## Drosophila melanogaster UDP-glucuronosyltransferase (Ugt36E1)

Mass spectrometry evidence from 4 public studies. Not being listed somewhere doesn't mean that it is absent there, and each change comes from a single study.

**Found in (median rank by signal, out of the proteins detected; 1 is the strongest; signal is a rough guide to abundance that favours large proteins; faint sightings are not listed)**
- head — no. 1400 of 5100 (2 studies, 950 to 1900)
- prepupa — no. 3500 of 6900 (1 study)

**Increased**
- salm knockdown vs wild type [indirect flight muscles of adult Drosophila melanogaster]: 3.1x (n=2)
- Lsp2 knockdown vs control [Drosophila melanogaster prepupae]: 1.7x (n=6)

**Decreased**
- Lsp2 RNAi vs lacZ RNAi control [adult female Drosophila melanogaster at day 4]: 3x (n=6)

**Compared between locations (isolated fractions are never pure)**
- jump muscle vs flight muscle [Drosophila melanogaster]: 1.6x lower (n=2)